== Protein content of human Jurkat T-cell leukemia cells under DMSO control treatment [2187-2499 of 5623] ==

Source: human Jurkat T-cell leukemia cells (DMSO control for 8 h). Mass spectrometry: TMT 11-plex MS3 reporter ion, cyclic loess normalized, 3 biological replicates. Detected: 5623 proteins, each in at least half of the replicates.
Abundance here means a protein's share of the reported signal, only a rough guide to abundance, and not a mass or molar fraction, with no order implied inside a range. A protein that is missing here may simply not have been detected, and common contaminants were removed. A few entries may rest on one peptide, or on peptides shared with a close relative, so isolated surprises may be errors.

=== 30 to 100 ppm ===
Angio-associated migratory cell protein (AAMP) [Q13685]; ATP-binding cassette sub-family F member 3 (ABCF3) [Q9NUQ8]; Arf-GAP with coiled-coil, ANK repeat and PH domain-containing protein 1 (ACAP1) [Q15027]; Medium-chain acyl-CoA ligase ACSF2, mitochondrial (ACSF2) [Q96CM8]; Acetyl-coenzyme A synthetase 2-like, mitochondrial (ACSS1) [Q9NUB1]; Adenosine deaminase 2 (ADA2) [Q9NZK5]; Gamma-adducin (ADD3) [Q9UEY8]; Protein argonaute-2 (AGO2) [Q9UKV8]; Protein ELYS (AHCTF1) [Q8WYP5]; S-adenosylhomocysteine hydrolase-like protein 1 (AHCYL1) [O43865]; Adenylate kinase isoenzyme 6 (AK6) [Q9Y3D8]; A-kinase anchor protein 8 (AKAP8) [O43823]; RAC-beta serine/threonine-protein kinase (AKT2) [P31751]; Methylmalonate-semialdehyde/malonate-semialdehyde dehydrogenase [acylating], mitochondrial (ALDH6A1) [Q02252]; DNA oxidative demethylase ALKBH2 (ALKBH2) [Q6NS38]; Ankyrin repeat and LEM domain-containing protein 2 (ANKLE2) [Q86XL3]; Serine/threonine-protein phosphatase 6 regulatory ankyrin repeat subunit A (ANKRD28) [O15084]; Annexin A4 (ANXA4) [P09525].
AP-3 complex subunit mu-1 (AP3M1) [Q9Y2T2]; Serine/threonine-protein kinase A-Raf (ARAF) [P10398]; ADP-ribosylation factor GTPase-activating protein 2 (ARFGAP2) [Q8N6H7]; AT-rich interactive domain-containing protein 2 (ARID2) [Q68CP9]; ADP-ribosylation factor-like protein 8A (ARL8A) [Q96BM9]; Armadillo repeat-containing protein 1 (ARMC1) [Q9NVT9]; Outer mitochondrial transmembrane helix translocase (ATAD1) [Q8NBU5]; Cysteine protease ATG4B (ATG4B) [Q9Y4P1]; Copper transport protein ATOX1 (ATOX1) [O00244]; V-type proton ATPase subunit S1 (ATP6AP1) [Q15904]; BAG family molecular chaperone regulator 3 (BAG3) [O95817]; Breakpoint cluster region protein (BCR) [P11274]; RecQ-like DNA helicase BLM (BLM) [P54132]; BRO1 domain-containing protein BROX (BROX) [Q5VW32]; TATA-binding protein-associated factor 172 (BTAF1) [O14981]; Calcium/calmodulin-dependent protein kinase type II subunit gamma (CAMK2G) [Q13555]; Caspase-2 (CASP2) [P42575]; Coiled-coil domain-containing protein 18 (CCDC18) [Q5T9S5].
Coiled-coil domain-containing protein 22 (CCDC22) [O60826]; Coiled-coil domain-containing protein 43 (CCDC43) [Q96MW1]; Cell division cycle protein 20 homolog (CDC20) [Q12834]; Borealin (CDCA8) [Q53HL2]; Cyclin-dependent kinase 7 (CDK7) [P50613]; CUGBP Elav-like family member 1 (CELF1) [Q92879]; Centrosomal protein of 131 kDa (CEP131) [Q9UPN4]; Centrosomal protein of 170 kDa (CEP170) [Q5SW79]; Centrosomal protein of 55 kDa (CEP55) [Q53EZ4]; Centrin-2 (CETN2) [P41208]; Cilia- and flagella-associated protein 20 (CFAP20) [Q9Y6A4]; Chromodomain-helicase-DNA-binding protein 1-like (CHD1L) [Q86WJ1]; Chromodomain-helicase-DNA-binding protein 8 (CHD8) [Q9HCK8]; Charged multivesicular body protein 1a (CHMP1A) [Q9HD42]; Inhibitor of nuclear factor kappa-B kinase subunit alpha (CHUK) [O15111]; Probable cytosolic iron-sulfur protein assembly protein CIAO1 (CIAO1) [O76071]; Protein CIP2A (CIP2A) [Q8TCG1]; Cytoskeleton-associated protein 2 (CKAP2) [Q8WWK9].
Putative lipid scramblase CLPTM1 (CLPTM1) [O96005]; Protein canopy homolog 2 (CNPY2) [Q9Y2B0]; COMM domain-containing protein 4 (COMMD4) [Q9H0A8]; Coatomer subunit epsilon (COPE) [O14579]; Coronin-1B (CORO1B) [Q9BR76]; Coronin-7 (CORO7) [P57737]; Dipeptidyl peptidase 1 (CTSC) [P53634]; NADH-cytochrome b5 reductase 1 (CYB5R1) [Q9UHQ9]; Cytochrome c1, heme protein, mitochondrial (CYC1) [P08574]; Cytoplasmic FMR1-interacting protein 2 (CYFIP2) [Q96F07]; CXXC motif containing zinc binding protein (CZIB) [Q9NWV4]; Lariat debranching enzyme (DBR1) [Q9UK59]; mRNA-decapping enzyme 1A (DCP1A) [Q9NPI6]; Dynactin subunit 5 (DCTN5) [Q9BTE1]; Putative hydrolase DDAH2 (DDAH2) [O95865]; Pre-mRNA-splicing factor ATP-dependent RNA helicase PRP16 (DHX38) [Q92620]; ATP-dependent RNA helicase DHX8 (DHX8) [Q14562]; Disks large-associated protein 5 (DLGAP5) [Q15398].
DNA methyltransferase 1-associated protein 1 (DMAP1) [Q9NPF5]; Mitochondrial import inner membrane translocase subunit TIM14 (DNAJC19) [Q96DA6]; 5-hydroxymethyl-dUMP N-hydrolase (DNPH1) [O43598]; Protein Dr1 (DR1) [Q01658]; Dynein light chain 2, cytoplasmic (DYNLL2) [Q96FJ2]; Elongation factor-like GTPase 1 (EFL1) [Q7Z2Z2]; ETS-related transcription factor Elf-1 (ELF1) [P32519]; Endonuclease domain-containing 1 protein (ENDOD1) [O94919]; Endoplasmic reticulum-Golgi intermediate compartment protein 1 (ERGIC1) [Q969X5]; Electron transfer flavoprotein-ubiquinone oxidoreductase, mitochondrial (ETFDH) [Q16134]; Persulfide dioxygenase ETHE1, mitochondrial (ETHE1) [O95571]; Ena/VASP-like protein (EVL) [Q9UI08]; Exosome complex component RRP42 (EXOSC7) [Q15024]; Exosome complex component RRP45 (EXOSC9) [Q06265]; Histone-lysine N-methyltransferase EZH2 (EZH2) [Q15910]; Protein FAM114A2 (FAM114A2) [Q9NRY5]; RNA 2'-O-methyltransferase FBLL1 (FBLL1) [A6NHQ2]; F-box only protein 22 (FBXO22) [Q8NEZ5].
Acidic fibroblast growth factor intracellular-binding protein (FIBP) [O43427]; Peptidyl-prolyl cis-trans isomerase FKBP2 (FKBP2) [P26885]; Fragile X messenger ribonucleoprotein 1 (FMR1) [Q06787]; Ketosamine-3-kinase (FN3KRP) [Q9HA64]; Protein furry homolog-like (FRYL) [O94915]; N-acetylgalactosamine kinase (GALK2) [Q01415]; Glutamate--cysteine ligase regulatory subunit (GCLM) [P48507]; Gem-associated protein 4 (GEMIN4) [P57678]; Ribosome-releasing factor 2, mitochondrial (GFM2) [Q969S9]; ADP-ribosylation factor-binding protein GGA2 (GGA2) [Q9UJY4]; GRB10-interacting GYF protein 2 (GIGYF2) [Q6Y7W6]; Cytokine-like nuclear factor N-PAC (GLYR1) [Q49A26]; Guanine nucleotide-binding protein subunit alpha-15 (GNA15) [P30679]; Glucosamine 6-phosphate N-acetyltransferase (GNPNAT1) [Q96EK6]; Golgin subfamily A member 3 (GOLGA3) [Q08378]; EKC/KEOPS complex subunit GON7 (GON7) [Q9BXV9]; GPALPP motifs-containing protein 1 (GPALPP1) [Q8IXQ4]; G patch domain-containing protein 8 (GPATCH8) [Q9UKJ3].
Gephyrin (GPHN) [Q9NQX3]; Protein Aster-C (GRAMD1C) [Q8IYS0]; Glycogen [starch] synthase, muscle (GYS1) [P13807]; HCLS1-associated protein X-1 (HAX1) [O00165]; Heme-binding protein 2 (HEBP2) [Q9Y5Z4]; Protein HEXIM1 (HEXIM1) [O94992]; Helicase-like transcription factor (HLTF) [Q14527]; High mobility group nucleosome-binding domain-containing protein 4 (HMGN4) [O00479]; Protein Hook homolog 3 (HOOK3) [Q86VS8]; Heat shock factor-binding protein 1 (HSBP1) [O75506]; Inactive hydroxysteroid dehydrogenase-like protein 1 (HSDL1) [Q3SXM5]; Intraflagellar transport protein 27 homolog (IFT27) [Q9BW83]; NF-kappa-B essential modulator (IKBKG) [Q9Y6K9]; U3 small nucleolar ribonucleoprotein protein IMP3 (IMP3) [Q9NV31]; Inosine-5'-monophosphate dehydrogenase 1 (IMPDH1) [P20839]; Integrator complex subunit 3 (INTS3) [Q68E01]; Integrator complex subunit 9 (INTS9) [Q9NV88]; Importin-8 (IPO8) [O15397].
Interferon regulatory factor 2-binding protein 1 (IRF2BP1) [Q8IU81]; Protein jagunal homolog 1 (JAGN1) [Q8N5M9]; Uncharacterized protein KIAA1143 (KIAA1143) [Q96AT1]; Kinesin-like protein KIF20A (KIF20A) [O95235]; EKC/KEOPS complex subunit LAGE3 (LAGE3) [Q14657]; Lysosome-associated membrane glycoprotein 1 (LAMP1) [P11279]; Ragulator complex protein LAMTOR3 (LAMTOR3) [Q9UHA4]; La-related protein 4B (LARP4B) [Q92615]; RNA polymerase-associated protein LEO1 (LEO1) [Q8WVC0]; Galectin-8 (LGALS8) [O00214]; Lysophosphatidylcholine acyltransferase 1 (LPCAT1) [Q8NF37]; Leucine-rich repeat-containing protein 57 (LRRC57) [Q8N9N7]; Leucine-rich repeat and WD repeat-containing protein 1 (LRWD1) [Q9UFC0]; U6 snRNA-associated Sm-like protein LSm5 (LSM5) [Q9Y4Y9]; Melanoma-associated antigen 9 (MAGEA9) [P43362]; m-AAA protease-interacting protein 1, mitochondrial (MAIP1) [Q8WWC4]; Protein MAK16 homolog (MAK16) [Q9BXY0]; Mitogen-activated protein kinase kinase kinase 14 (MAP3K14) [Q99558].
Mitogen-activated protein kinase 9 (MAPK9/MAPK10) [P45984]; Chromatin modification-related protein MEAF6 (MEAF6) [Q9HAF1]; Microfibrillar-associated protein 1 (MFAP1) [P55081]; Mid1-interacting protein 1 (MID1IP1) [Q9NPA3]; Migration and invasion enhancer 1 (MIEN1) [Q9BRT3]; MOB kinase activator 3A (MOB3A) [Q96BX8]; Large ribosomal subunit protein uL16m (MRPL16) [Q9NX20]; Large ribosomal subunit protein bL20m (MRPL20) [Q9BYC9]; Large ribosomal subunit protein uL22m (MRPL22) [Q9NWU5]; Large ribosomal subunit protein mL37 (MRPL37) [Q9BZE1]; Large ribosomal subunit protein mL38 (MRPL38) [Q96DV4]; Large ribosomal subunit protein uL4m (MRPL4) [Q9BYD3]; Large ribosomal subunit protein mL43 (MRPL43) [Q8N983]; Large ribosomal subunit protein mL45 (MRPL45) [Q9BRJ2]; Large ribosomal subunit protein mL46 (MRPL46) [Q9H2W6]; Small ribosomal subunit protein bS16m (MRPS16) [Q9Y3D3]; Small ribosomal subunit protein mS26 (MRPS26) [Q9BYN8]; Small ribosomal subunit protein mS34 (MRPS34) [P82930].
Ribosome-recycling factor, mitochondrial (MRRF) [Q96E11]; Mevalonate kinase (MVK) [Q03426]; c-Myc-binding protein (MYCBP) [Q99417]; Myelin expression factor 2 (MYEF2) [Q9P2K5]; Myosin light chain 6B (MYL6B) [P14649]; Condensin-2 complex subunit D3 (NCAPD3) [P42695]; Nuclear cap-binding protein subunit 3 (NCBP3) [Q53F19]; SH2/SH3 adapter protein NCK1 (NCK1) [P16333]; Nuclear receptor coactivator 5 (NCOA5) [Q9HCD5]; NADH dehydrogenase [ubiquinone] 1 alpha subcomplex subunit 5 (NDUFA5) [Q16718]; NADH dehydrogenase [ubiquinone] 1 alpha subcomplex subunit 8 (NDUFA8) [P51970]; NADH dehydrogenase [ubiquinone] iron-sulfur protein 6, mitochondrial (NDUFS6) [O75380]; NADH dehydrogenase [ubiquinone] flavoprotein 2, mitochondrial (NDUFV2) [P19404]; Neudesin (NENF) [Q9UMX5]; Cysteine desulfurase (NFS1) [Q9Y697]; NFU1 iron-sulfur cluster scaffold homolog, mitochondrial (NFU1) [Q9UMS0]; Protein NipSnap homolog 3A (NIPSNAP3A) [Q9UFN0]; Notchless protein homolog 1 (NLE1) [Q9NVX2].
60S ribosomal export protein NMD3 (NMD3) [Q96D46]; Ribosome biogenesis protein NOP53 (NOP53) [Q9NZM5]; Ribosyldihydronicotinamide dehydrogenase [quinone] (NQO2) [P16083]; Nuclear receptor-binding protein (NRBP1) [Q9UHY1]; Ribosome biogenesis protein NSA2 homolog (NSA2) [O95478]; Histone-lysine N-methyltransferase NSD2 (NSD2) [O96028]; 5'(3')-deoxyribonucleotidase, cytosolic type (NT5C) [Q8TCD5]; Cytosolic purine 5'-nucleotidase (NT5C2) [P49902]; Cytosolic Fe-S cluster assembly factor NUBP2 (NUBP2) [Q9Y5Y2]; NudC domain-containing protein 3 (NUDCD3) [Q8IVD9]; Nucleoporin NUP35 (NUP35) [Q8NFH5]; Nuclear pore complex protein Nup88 (NUP88) [Q99567]; Mitochondrial import inner membrane translocase subunit TIM16 (PAM16) [Q9Y3D7]; Protein PAT1 homolog 1 (PATL1) [Q86TB9]; PAX3- and PAX7-binding protein 1 (PAXBP1) [Q9Y5B6]; Pyruvate dehydrogenase protein X component, mitochondrial (PDHX) [O00330]; Putative 3-phosphoinositide-dependent protein kinase 2 (PDPK2P/PDPK1) [Q6A1A2]; Pyruvate dehydrogenase phosphatase regulatory subunit, mitochondrial (PDPR) [Q8NCN5].
Pyridoxal-dependent decarboxylase domain-containing protein 1 (PDXDC1) [Q6P996]; Phosphorylase b kinase regulatory subunit alpha, skeletal muscle isoform (PHKA1) [P46020]; Putative PIP5K1A and PSMD4-like protein (PIPSL) [A2A3N6]; Putative phospholipase B-like 2 (PLBD2) [Q8NHP8]; 1-phosphatidylinositol 4,5-bisphosphate phosphodiesterase gamma-2 (PLCG2) [P16885]; 1-phosphatidylinositol 4,5-bisphosphate phosphodiesterase eta-1 (PLCH1) [Q4KWH8]; Protein PML (PML) [P29590]; DNA-directed RNA polymerase I subunit RPA2 (POLR1B) [Q9H9Y6]; DNA-directed RNA polymerase II subunit RPB4 (POLR2D) [O15514]; DNA-directed RNA polymerases I, II, and III subunit RPABC1 (POLR2E) [P19388]; DNA-directed RNA polymerase III subunit RPC1 (POLR3A) [O14802]; Ribonucleases P/MRP protein subunit POP1 (POP1) [Q99575]; Ribonuclease P protein subunit p29 (POP4) [O95707]; Calcineurin subunit B type 1 (PPP3R1) [P63098]; Proline-rich protein PRCC (PRCC) [Q92733]; Peroxiredoxin-4 (PRDX4) [Q13162]; Protein kinase C beta type (PRKCB) [P05771]; PRKR-interacting protein 1 (PRKRIP1) [Q9H875].
Pre-mRNA-splicing factor 38A (PRPF38A) [Q8NAV1]; Protein PRRC2A (PRRC2A) [P48634]; Proteasome assembly chaperone 3 (PSMG3) [Q9BT73]; Tyrosine-protein phosphatase non-receptor type 23 (PTPN23) [Q9H3S7]; Protein tyrosine phosphatase receptor type C-associated protein (PTPRCAP) [Q14761]; Partner of Y14 and mago (PYM1) [Q9BRP8]; Dihydropteridine reductase (QDPR) [P09417]; Sulfhydryl oxidase 2 (QSOX2) [Q6ZRP7]; Rab3 GTPase-activating protein non-catalytic subunit (RAB3GAP2) [Q9H2M9]; Ras-related protein Rab-5A (RAB5A) [P20339]; Ras-related protein Rap-1A (RAP1A) [P62834]; Ras-related protein Rap-2c (RAP2C) [Q9Y3L5]; RAS protein activator like-3 (RASAL3) [Q86YV0]; Retinoblastoma-binding protein 5 (RBBP5) [Q15291]; RNA-binding protein 15 (RBM15) [Q96T37]; Radixin (RDX) [P35241]; Raftlin (RFTN1) [Q14699]; Regulator of G-protein signaling 10 (RGS10) [O43665].
Mitochondrial Rho GTPase 1 (RHOT1) [Q8IXI2]; Chaperone Ric-8A (RIC8A) [Q9NPQ8]; Serine/threonine-protein kinase RIO2 (RIOK2) [Q9BVS4]; E3 ubiquitin-protein ligase BRE1A (RNF20) [Q5VTR2]; RING finger protein 214 (RNF214) [Q8ND24]; Ribosomal protein S6 kinase alpha-1 (RPS6KA1) [Q15418]; Replication termination factor 2 (RTF2) [Q9BY42]; Protein SCO1 homolog, mitochondrial (SCO1) [O75880]; Translocation protein SEC62 (SEC62) [Q99442]; Actin-histidine N-methyltransferase (SETD3) [Q86TU7]; Splicing factor 3B subunit 4 (SF3B4) [Q15427]; Spindle and kinetochore-associated protein 3 (SKA3) [Q8IX90]; Histone RNA hairpin-binding protein (SLBP) [Q14493]; Mitochondrial dicarboxylate carrier (SLC25A10) [Q9UBX3]; Electrogenic aspartate/glutamate antiporter SLC25A12, mitochondrial (SLC25A12) [O75746]; Mitochondrial adenyl nucleotide antiporter SLC25A24 (SLC25A24) [Q6NUK1]; Equilibrative nucleoside transporter 1 (SLC29A1) [Q99808]; Solute carrier family 2, facilitated glucose transporter member 1 (SLC2A1) [P11166].
Schlafen family member 11 (SLFN11/SLFN13) [Q7Z7L1]; STE20-like serine/threonine-protein kinase (SLK) [Q9H2G2]; Mothers against decapentaplegic homolog 2 (SMAD2) [Q15796]; SWI/SNF complex subunit SMARCC2 (SMARCC2) [Q8TAQ2]; Structural maintenance of chromosomes protein 6 (SMC6) [Q96SB8]; Small integral membrane protein 12 (SMIM12) [Q96EX1]; Survival motor neuron protein (SMN1) [Q16637]; Synaptosomal-associated protein 29 (SNAP29) [O95721]; Sorting nexin-27 (SNX27) [Q96L92]; Protein Spindly (SPDL1) [Q96EA4]; Cytospin-A (SPECC1L) [Q69YQ0]; Maspardin (SPG21) [Q9NZD8]; Sepiapterin reductase (SPR) [P35270]; Serine palmitoyltransferase 2 (SPTLC2) [O15270]; Squalene monooxygenase (SQLE) [Q14534]; Steroid receptor RNA activator 1 (SRA1) [Q9HD15]; Signal transducer and activator of transcription 6 (STAT6) [P42226]; Serine/threonine-protein kinase 38-like (STK38L) [Q9Y2H1].
Striatin-3 (STRN3) [Q13033]; Syntaxin-binding protein 1 (STXBP1) [P61764]; Surfeit locus protein 4 (SURF4) [O15260]; Polycomb protein SUZ12 (SUZ12) [Q15022]; Transforming acidic coiled-coil-containing protein 1 (TACC1) [O75410]; Transcriptional adapter 3 (TADA3) [O75528]; Transgelin (TAGLN) [Q01995]; Telomere length regulation protein TEL2 homolog (TELO2) [Q9Y4R8]; Tuftelin-interacting protein 11 (TFIP11) [Q9UBB9]; THO complex subunit 7 (THOC7) [Q6I9Y2]; Mitochondrial import inner membrane translocase subunit Tim17-B (TIMM17B) [O60830]; Mitochondrial import inner membrane translocase subunit Tim23B (TIMM23B/TIMM23) [Q5SRD1]; Talin-2 (TLN2) [Q9Y4G6]; Transmembrane emp24 domain-containing protein 9 (TMED9) [Q9BVK6]; Transmembrane protein 65 (TMEM65) [Q6PI78]; Mitochondrial import receptor subunit TOM6 homolog (TOMM6) [Q96B49]; EKC/KEOPS complex subunit TP53RK (TP53RK) [Q96S44]; TRAF3-interacting JNK-activating modulator (TRAF3IP3) [Q9Y228].
E3 ubiquitin-protein ligase TRIP12 (TRIP12) [Q14669]; Pseudouridylate synthase TRUB1 (TRUB1) [Q8WWH5]; Tetratricopeptide repeat protein 19, mitochondrial (TTC19) [Q6DKK2]; Tetratricopeptide repeat protein 5 (TTC5) [Q8N0Z6]; Transcription termination factor 2 (TTF2) [Q9UNY4]; Tubulin alpha-1C chain (TUBA1C) [Q9BQE3]; Gamma-tubulin complex component 3 (TUBGCP3) [Q96CW5]; Ubiquitin-like protein 4A (UBL4A) [P11441]; Protein unc-119 homolog B (UNC119B) [A6NIH7]; Ubiquinol-cytochrome c reductase complex assembly factor 6 (UQCC6) [Q69YU5]; Ubiquitin-related modifier 1 (URM1) [Q9BTM9]; Ubiquitin carboxyl-terminal hydrolase 13 (USP13) [Q92995]; Urotensin-2 (UTS2) [O95399]; Vesicle-associated membrane protein 2 (VAMP2) [P63027]; Valine--tRNA ligase, mitochondrial (VARS2) [Q5ST30]; Guanine nucleotide exchange factor VAV3 (VAV3) [Q9UKW4]; Vacuolar protein sorting-associated protein 18 homolog (VPS18) [Q9P253]; Vacuolar protein sorting-associated protein 26B (VPS26B) [Q4G0F5].
von Willebrand factor A domain-containing protein 8 (VWA8) [A3KMH1]; WW domain-containing adapter protein with coiled-coil (WAC) [Q9BTA9]; WD repeat-containing protein 18 (WDR18) [Q9BV38]; WD repeat-containing protein 46 (WDR46) [O15213]; Zinc finger matrin-type protein 2 (ZMAT2) [Q96NC0]; Zinc finger protein 468 (ZNF468/ZNF765/ZNF701/…) [Q5VIY5]; Protein ZNRD2 (ZNRD2) [O60232].